# Proteome of Phocaeicola dorei grown alone as a biofilm in SAB+ broth (rows 1–231 of 463)

Phocaeicola dorei, formerly Bacteroides dorei, is a common anaerobic gut commensal. Here it was grown on its own as a biofilm in pre-reduced SAB+ broth in tissue-culture plates under anaerobic conditions. It served as the single-species reference for a study of how Bacteroides species dampen Clostridioides difficile toxin production, possibly by supplying proline that C. difficile ferments through the Stickland pathway.

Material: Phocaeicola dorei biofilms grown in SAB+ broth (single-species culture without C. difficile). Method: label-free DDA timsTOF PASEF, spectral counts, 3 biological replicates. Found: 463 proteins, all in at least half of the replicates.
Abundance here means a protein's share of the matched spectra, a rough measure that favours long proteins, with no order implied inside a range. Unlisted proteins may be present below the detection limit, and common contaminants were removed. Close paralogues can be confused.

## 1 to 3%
• CE91St7_06630 SusD/RagB family nutrient-binding outer membrane lipoprotein [A0A0K2HFU7]
• CE91St7_28620 Uncharacterized protein [A0A076J3A5]
• CE91St7_37060 Tetratricopeptide repeat protein [A0A076JAR5]
• dnaK Chaperone protein DnaK [A0A0K2HJI8]
• E1I98_05670 Heme-binding protein [A0A4R4H8T5]
• E1I98_18895 DUF4925 domain-containing protein [A0A1Y4PBX1]
• FSA04_08060 Putative beta-lactamase-inhibitor-like PepSY-like domain-containing protein [A0A5C6L9P4]
• gap NAD-dependent glyceraldehyde-3-phosphate dehydrogenase [A0AB35CA05]
• groL Chaperonin GroEL [A0AA95HUB2]
• mdh Malate dehydrogenase [A0A412Z0P5]
• pckA Phosphoenolpyruvate carboxykinase (ATP) [A0A5C6KYV7]
• rplL Large ribosomal subunit protein bL12 [A0A076IUH2]
• RVH45_03675 DUF4270 domain-containing protein [A0AAE4LRG6]

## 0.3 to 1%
• A0A076IPM6 Serine protease
• A0A076J593 Alkaline phosphatase
• ahpC Alkyl hydroperoxide reductase C [A0A076IYD0]
• aspS Aspartate--tRNA ligase [A0A076ITE8]
• CE91St7_00160 DNA-binding response regulator [A0AA37KC78]
• CE91St7_01890 Aminotransferase [A0AA37NKY7]
• CE91St7_02370 Glucokinase [A0A076ISN4]
• CE91St7_02460 FimB/Mfa2 family fimbrial subunit [A0AA37NHA8]
• CE91St7_03630 Histidine decarboxylase [A0A076J249]
• CE91St7_04950 Nucleotidyltransferase [A0A076ITC6]
• CE91St7_06580 SusD/RagB family nutrient-binding outer membrane lipoprotein [A0A076IYF5]
• CE91St7_06680 SusD/RagB family nutrient-binding outer membrane lipoprotein [A0A076IXJ2]
• CE91St7_10100 Uncharacterized protein [A0AA37P130]
• CE91St7_17260 DUF4374 domain-containing protein [A0A076ILT1]
• CE91St7_19430 Class II fructose-1,6-bisphosphate aldolase [A0A076IW67]
• CE91St7_21190 Fumarate hydratase class I [A0A076IRW1]
• CE91St7_22780 Energy transducer TonB [A0A076IW74]
• CE91St7_23660 Peptidase M13 [A0AA37KJX5]
• CE91St7_28110 GGGtGRT protein [A0A076J6W1]
• CE91St7_28120 Nitrogen-fixing protein NifU [A0A076IJZ1]
• CE91St7_28160 NigD-like C-terminal beta sandwich domain-containing protein [A0A076IR86]
• CE91St7_28450 Uncharacterized protein [A0A076ILE5]
• CE91St7_28720 Peptidylprolyl isomerase [A0A076IK43]
• CE91St7_28950 Small ribosomal subunit protein bS1 [A0A076IRF5]
• CE91St7_30020 Membrane protein [A0A076IKJ9]
• CE91St7_31540 DUF4625 domain-containing protein [A0A076IS09]
• CE91St7_31830 Do family serine endopeptidase [A0A076J404]
• CE91St7_36950 AAA domain-containing protein [A0A076IS36]
• CE91St7_38540 AhpC/TSA family protein [A0A0K2HN47]
• CE91St7_41000 Phospho-sugar mutase [A0A076ITA9]
• CE91St7_44130 Heat-shock protein [A0A0K2HQ24]
• CE91St7_46570 Uncharacterized protein [A0AA37NY66]
• DWW04_04355 PepSY-like domain-containing protein [A0A076IPP3]
• DWW04_04920 Tetratricopeptide repeat protein [A0A0K2HKE3]
• DWW04_09560 Tetratricopeptide repeat protein [A0A0K2HH17]
• DWW04_11315 Chaperone protein HtpG [A0A412Z8L3]
• E1I98_20405 Cell surface protein [A0A4R4GDQ8]
• E1I98_22265 RagB/SusD family nutrient uptake outer membrane protein [A0A4R4GBG2]
• E1J06_02885 RagB/SusD family nutrient uptake outer membrane protein [A0AAX2R0T7]
• E1J06_09385 PepSY domain-containing protein [A0AAX2R431]
• E1J06_13170 Lipoprotein [A0AAX2R576]
• E1J06_18920 SusD/RagB family nutrient-binding outer membrane lipoprotein [A0A4R4HEP0]
• eno Enolase [A0A076INW5]
• F2Y44_21255 RagB/SusD family nutrient uptake outer membrane protein [A0A642PL24]
• F2Y51_04250 Lipoprotein [A0A4Q5HNI7]
• F2Y51_11580 Fimbrillin family protein [A0A4Q5I0Q9]
• F2Y51_22365 Malate dehydrogenase [A0A4Q5HM92]
• F2Y61_13745 Superoxide dismutase [A0A5M5ZWD9]
• F2Z07_12020 DUF3869 domain-containing protein [A0A6L3J4H5]
• F2Z07_15665 Peptidase S41 [A0A6L3IPM7]
• fabD Malonyl CoA-acyl carrier protein transacylase [A0A4Q5HVS0]
• frr Ribosome-recycling factor [A0A076J0B7]
• FSA04_01995 Uncharacterized protein [A0A1Y4PU29]
• FSA04_16420 OmpH family outer membrane protein [A0A5C6K6X2]
• fusA Elongation factor G [A0A076IXG3]
• galE UDP-glucose 4-epimerase [A0A5C6KWG7]
• GKD17_08405 DUF5017 domain-containing protein [A0A858XLD9]
• gnd 6-phosphogluconate dehydrogenase, decarboxylating [A0A858XLJ6]
• gpmI 2,3-bisphosphoglycerate-independent phosphoglycerate mutase [A0AAX2QZK1]
• groS Co-chaperonin GroES [A0A076J271]
• KSU80_03210 PDZ domain-containing protein [A0AB35C295]
• KSU80_04200 YncE family protein [A0AB35C4J6]
• KSU80_04830 Dipeptidyl-peptidase [A0AB35C4M2]
• nifJ Pyruvate:ferredoxin (Flavodoxin) oxidoreductase [A0A0K2HN94]
• pfp Pyrophosphate--fructose 6-phosphate 1-phosphotransferase [A0A6L3IPI6]
• pgi Glucose-6-phosphate isomerase [A0A0K2HPH5]
• pgk Phosphoglycerate kinase [A0A076J553]
• pnp Polyribonucleotide nucleotidyltransferase [A0AA37KL73]
• pta Phosphate acetyltransferase [A0AAP2H308]
• purC Phosphoribosylaminoimidazole-succinocarboxamide synthase [A0A5C6LIW6]
• QNN11_06320 PepSY-like domain-containing protein [A0AA95KXQ2]
• QNN11_10980 Bifunctional metallophosphatase/5'-nucleotidase [A0AA95HYB3]
• raiA RNA polymerase subunit sigma-54 [A0A076IZ70]
• rplK Large ribosomal subunit protein uL11 [A0AA95HTA9]
• RVH45_10390 GatB/YqeY domain-containing protein [A0AAE4LUK1]
• RVH45_19965 PCMD domain-containing protein [A0AAE4LX53]
• tig Trigger factor [A0A076IY52]
• tpiA Triosephosphate isomerase [A0A076IXN7]
• tpx Thiol peroxidase [A0A0K2HP10]
• tsf Elongation factor Ts [A0A4R4I3Z5]
• tuf Elongation factor Tu [A0A5C6KNL7]

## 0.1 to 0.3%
• A0A076IK30 Peptidyl-prolyl cis-trans isomerase
• ackA Acetate kinase [A0A076IYA6]
• acpP Acyl carrier protein [A0A076J3E2]
• alaS Alanine--tRNA ligase [A0A076IW93]
• argF' N-succinylornithine carbamoyltransferase [A0A412ZH87]
• atpD ATP synthase subunit beta [A0A076J3L9]
• CE91St7_02860 Calycin-like domain-containing protein [A0A076IZW6]
• CE91St7_03620 Acyl-CoA dehydrogenase [A0A076J044]
• CE91St7_05080 Beta-lactamase-inhibitor-like PepSY-like domain-containing protein [A0A076IZB5]
• CE91St7_05260 Redoxin domain-containing protein [A0A076IY34]
• CE91St7_05280 Membrane protein [A0AA37KBU9]
• CE91St7_05390 Peptidylprolyl isomerase [A0AA37KBR4]
• CE91St7_05470 RNA-binding protein [A0A076IWM7]
• CE91St7_06270 alpha-L-fucosidase [A0AA37KBZ1]
• CE91St7_08910 Membrane protein [A0A076IZC8]
• CE91St7_14040 Minor fimbrium subunit Mfa1 C-terminal domain-containing protein [A0A6M4MAA5]
• CE91St7_17040 Peptidyl-prolyl cis-trans isomerase [A0A076IPI2]
• CE91St7_17050 Peptidyl-prolyl cis-trans isomerase [A0A076II47]
• CE91St7_17110 HIT domain-containing protein [A0A076IJV6]
• CE91St7_18870 Nitroreductase [A0A076IM69]
• CE91St7_19370 Fructokinase [A0AA37KF13]
• CE91St7_22830 Biopolymer transporter ExbD [A0A076IW69]
• CE91St7_22840 Biopolymer transporter ExbD [A0A076J5A3]
• CE91St7_22960 Thioesterase [A0AA37KGL6]
• CE91St7_23240 Enoyl-[acyl-carrier-protein] reductase [A0A076ISS5]
• CE91St7_23810 Flavodoxin [A0A076J6F5]
• CE91St7_24090 Aminopeptidase [A0AA37NMY9]
• CE91St7_24380 Collagen-like protein [A0A5M5ZZU5]
• CE91St7_26060 transketolase [A0A076J793]
• CE91St7_29040 DUF4251 domain-containing protein [A0A076J3F3]
• CE91St7_30080 Choloylglycine hydrolase [A0A076IM21]
• CE91St7_31590 Histone H1 [A0A076J7J6]
• CE91St7_31860 Clostripain [A0AA37NK62]
• CE91St7_31910 Phosphatase [A0A076J8V9]
• CE91St7_32140 DUF1573 domain-containing protein [A0A076IPG0]
• CE91St7_32870 Beta sliding clamp [A0AA37KHK1]
• CE91St7_34900 Molecular chaperone DnaK [A0A076IQC3]
• CE91St7_37280 Beta-D-galactosidase [A0A076IMG5]
• CE91St7_37500 Membrane protein [A0AA37KL04]
• CE91St7_38630 ATP synthase subunit E [A0AA37NJ24]
• CE91St7_38720 Ferritin [A0A076J5Y0]
• CE91St7_41220 HIT domain-containing protein [A0A076INP5]
• CE91St7_42740 Diguanylate cyclase [A0AA37KIR3]
• CE91St7_43410 Carboxypeptidase-like regulatory domain-containing protein [A0A4Q5HUD0]
• CE91St7_43470 Glutamine--tRNA ligase [A0A076J7A0]
• CE91St7_44740 Membrane protein [A0A076IUZ2]
• CE91St7_46580 Beta-lactamase-inhibitor-like PepSY-like domain-containing protein [A0AA37NJR6]
• cfxA Beta-lactamase [A0AAX2R3J4]
• ddl D-alanine--D-alanine ligase [A0A858XS47]
• DWW04_02480 Lipoprotein [A0A0K2HDP7]
• DWW04_04780 Nitroreductase family protein [A0A0K2HLE7]
• DWW04_05280 DUF5034 domain-containing protein [A0A412ZIW3]
• DWW04_06305 NigD-like protein [A0A076IW86]
• DWW04_06365 Uncharacterized protein [A0A1Y4PFU1]
• DWW04_09715 adenosylhomocysteine nucleosidase [A0A0K2HGX9]
• DWW04_14605 Methylcobamide--CoM methyltransferase [A0A412Z2Z4]
• DWW04_15070 beta-N-acetylhexosaminidase [A0A0K2HIZ4]
• DWW04_15445 RagB/SusD family nutrient uptake outer membrane protein [A0A0K2HQI7]
• DWW04_16000 DUF4595 domain-containing protein [A0A076IZC5]
• DWW04_19300 Type VI secretion system needle protein Hcp [A0A076IVQ2]
• E1I98_02355 Insulinase family protein [A0A4R4GF70]
• E1I98_05735 TonB-dependent receptor [A0A4R4GGS4]
• E1I98_12025 Hsp20 family protein [A0A4R4GLT7]
• E1I98_12590 Xaa-Pro aminopeptidase [A0A4R4GJT0]
• E1I98_13925 S9 family peptidase [A0A4R4GAJ1]
• E1I98_23340 DUF5033 domain-containing protein [A0A076IW22]
• E1J06_02005 DUF4980 domain-containing protein [A0AAX2R0F7]
• E1J06_02625 RagB/SusD family nutrient uptake outer membrane protein [A0AAX2R0N8]
• E1J06_02640 RagB/SusD family nutrient uptake outer membrane protein [A0AAX2R227]
• E1J06_22230 DUF4374 domain-containing protein [A0AAX2QYG0]
• E1J06_26470 SusC/RagA family TonB-linked outer membrane protein [A0A4V2X185]
• F2Y51_02705 DUF4876 domain-containing protein [A0A4Q5HZ18]
• F2Y51_03190 TlpA family protein disulfide reductase [A0A4Q5HTY2]
• F2Y51_07085 DUF6242 domain-containing protein [A0A4Q5HVW2]
• F2Y51_07435 TonB-dependent receptor [A0A4Q5HT01]
• F2Y51_19185 DUF4831 family protein [A0A4Q5HPJ4]
• F2Y61_22950 Cell surface protein [A0A5M5ZN80]
• F2Z07_08620 Flavodoxin [A0A4V2WXH0]
• F2Z07_17610 DUF4890 domain-containing protein [A0A6L3INC0]
• fabF 3-oxoacyl-[acyl-carrier-protein] synthase 2 [A0A076J2S5]
• FSA04_01460 Peptidase M75 [A0A5C6LJG8]
• FSA04_01800 HU family DNA-binding protein [A0A5C6K218]
• FSA04_06635 beta-N-acetylhexosaminidase [A0A5C6L8R9]
• FSA04_07590 D-2-hydroxyacid dehydrogenase [A0A5C6L8Q6]
• FSA04_07825 Antibiotic biosynthesis monooxygenase [A0A5C6KWI9]
• FSA04_07975 phosphoglycolate phosphatase [A0A5C6L8I3]
• FSA04_09250 3-phosphoglycerate dehydrogenase [A0A5C6L833]
• FSA04_14270 Lipoprotein [A0A5C6L4Y0]
• GKD17_04660 DUF4136 domain-containing protein [A0A858XJM5]
• GKD17_07700 Minor fimbrium subunit Mfa1 C-terminal domain-containing protein [A0A858XL44]
• GKD17_14090 Uncharacterized protein [A0A858XPE7]
• GKD17_23160 Flavin reductase family protein [A0A858XU52]
• glsA Glutaminase [A0A5C6LCR6]
• greA Transcription elongation factor GreA [A0A5C6KY79]
• grpE Protein GrpE [A0A4R4I5U3]
• guaA2 GMP synthase (glutamine-hydrolyzing) [A0AA37NP72]
• guaB Inosine-5'-monophosphate dehydrogenase [A0A5C6KBA1]
• ilvC Ketol-acid reductoisomerase [A0A412ZIP6]
• kbl 2-amino-3-ketobutyrate coenzyme A ligase [A0A5C6KL05]
• KSU80_03985 Dipeptidyl peptidase 3 [A0AB35C335]
• KSU80_19615 Quinoprotein amine dehydrogenase [A0AB35CBF7]
• luxS S-ribosylhomocysteine lyase [A0A412ZCC2]
• mce Methylmalonyl-CoA epimerase [A0A076ING3]
• nadA Quinolinate synthase [A0A5M5ZXH0]
• nagB Glucosamine-6-phosphate deaminase [A0A076JCK7]
• panC Pantothenate synthetase [A0A076J7G7]
• pepD Cytosol non-specific dipeptidase [A0A076IXN1]
• purA Adenylosuccinate synthetase [A0A858XJ27]
• purD Phosphoribosylamine--glycine ligase [A0A4V2WVK0]
• pyrF Orotidine 5'-phosphate decarboxylase [A0A076ISA1]
• QNN11_11210 Metallophosphoesterase [A0AA95KVL4]
• QNN11_12055 starch synthase [A0AA95KLP8]
• QNN11_17490 Glutamate decarboxylase [A0AA95HJY7]
• QNN11_19110 DUF4249 domain-containing protein [A0AA95HLX9]
• QNN11_21910 DUF1566 domain-containing protein [A0AA95HPQ4]
• QNN11_22540 DUF2156 domain-containing protein [A0AA95HT31]
• rbfA Ribosome-binding factor A [A0A076IZE7]
• rplA Large ribosomal subunit protein uL1 [A0A076IZ68]
• rplB Large ribosomal subunit protein uL2 [A0AA37KC94]
• rplE Large ribosomal subunit protein uL5 [A0AA95KTX3]
• rplI Large ribosomal subunit protein bL9 [A0A5C6L934]
• rplJ Large ribosomal subunit protein uL10 [A0A076J1Z0]
• rplO Large ribosomal subunit protein uL15 [A0A076J362]
• rplP Large ribosomal subunit protein uL16 [A0A076IUG6]
• rplV Large ribosomal subunit protein uL22 [A0A076IZ53]
• rpmD Large ribosomal subunit protein uL30 [A0A076J0B2]
• rpoA DNA-directed RNA polymerase subunit alpha [A0A076IVP8]
• rpsB Small ribosomal subunit protein uS2 [A0A5C6KY03]
• rpsD Small ribosomal subunit protein uS4 [A0A076J168]
• rpsE Small ribosomal subunit protein uS5 [A0A5C6KZA6]
• rpsF Small ribosomal subunit protein bS6 [A0A6L3IRB0]
• rpsG Small ribosomal subunit protein uS7 [A0A5C6KN12]
• rpsJ Small ribosomal subunit protein uS10 [A0A076J376]
• rpsO Small ribosomal subunit protein uS15 [A0A076IW12]
• RVH45_23580 Transglutaminase domain-containing protein [A0AAE4LZI8]
• serC Phosphoserine aminotransferase [A0A6L3IM37]
• trxA Thioredoxin [A0A4Q5HS29]

Glycolytic enzymes such as glyceraldehyde-3-phosphate dehydrogenase, triosephosphate isomerase, phosphoglycerate kinase and class II fructose-bisphosphate aldolase sit near the top, together with phosphoenolpyruvate carboxykinase, the chaperones DnaK and GroEL, and translation factors. SusD/RagB-family outer membrane lipoproteins, the polysaccharide-uptake system typical of Bacteroidetes, also rank highly. Pyrroline-5-carboxylate reductase (proC), the last step of proline synthesis, is detected at low abundance.